== Nucleotide exchange factor SIL1 (RHTO_00196) in Rhodotorula toruloides ==

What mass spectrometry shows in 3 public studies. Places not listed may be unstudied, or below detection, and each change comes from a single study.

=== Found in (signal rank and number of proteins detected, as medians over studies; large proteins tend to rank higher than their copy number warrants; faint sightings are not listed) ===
cultured cells: rank 920 of 2800 (3 studies, 870 to 1500)

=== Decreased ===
Rhodotorula toruloides cells grown on xylose in batch bioreactors | 120 h stationary phase vs 48 h exponential phase | 1.7× (n=3)
Rhodotorula toruloides cells grown on xylose in batch bioreactors | 168 h late stationary phase vs 48 h exponential phase | 1.8× (n=3)